**prkA, ATP-dependent protease PrkA in Bacillus subtilis**

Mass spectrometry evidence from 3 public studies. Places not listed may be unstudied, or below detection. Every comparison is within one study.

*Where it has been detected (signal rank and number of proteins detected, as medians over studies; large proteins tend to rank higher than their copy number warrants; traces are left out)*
spores [#680 of 1800 (1 study)]

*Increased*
pellicle biofilm of Bacillus subtilis NCIB 3610 | 20 h vs 8 h of biofilm growth | 9.4-fold (n=3)

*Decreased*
Bacillus subtilis cultures grown in LB medium at 37 °C | ymcA deletion vs wild type, before heat shock | quantified only in WT 0 min (n=3)